Bordetella pertussis fadD (Long-chain-fatty-acid--CoA ligase) [Q7VV75]

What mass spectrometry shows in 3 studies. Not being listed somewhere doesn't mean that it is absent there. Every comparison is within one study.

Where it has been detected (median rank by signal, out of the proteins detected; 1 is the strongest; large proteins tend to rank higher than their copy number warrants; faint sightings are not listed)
- cultured cells: #970 of 1900 (2 studies, 920 to 1000)

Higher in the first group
- hfq deletion vs wild type, both in iron-replete medium — Bordetella pertussis Tohama I cultured in Steiner-Scholte medium — 16-fold (n=4)
- hfq deletion vs wild type, both in iron-depleted medium — Bordetella pertussis Tohama I cultured in Steiner-Scholte medium — 15-fold (n=4)
- 50 mM MgSO4 modulating conditions vs non-modulating conditions, in wild type — Bordetella pertussis Tohama I cells grown in Stainer-Scholte medium — 1.9-fold (n=5)